Large ribosomal subunit protein bL35 (rpmI), Zymomonas mobilis

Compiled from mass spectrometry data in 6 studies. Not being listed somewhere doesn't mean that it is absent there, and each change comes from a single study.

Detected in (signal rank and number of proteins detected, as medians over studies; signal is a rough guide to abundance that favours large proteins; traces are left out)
* cultured cells  #240 of 1500 (6 studies, 190 to 280)

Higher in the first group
* sucrose-adapted growth vs glucose growth [extracellular fraction (culture supernatant) of Zymomonas mobilis ZM4 expressing Caulobacter crescentus glycosyl hydrolase GH3]: 2.1x (n=3)

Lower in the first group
* oxygen exposure for 120 min vs anaerobic time zero [Zymomonas mobilis ZM4 cultures in minimal glucose medium]: 1.6x (n=3)
* cellobiose-adapted growth vs glucose growth [cell pellets of Zymomonas mobilis ZM4 expressing Caulobacter crescentus glycosyl hydrolase GH3]: 2.1x (n=3)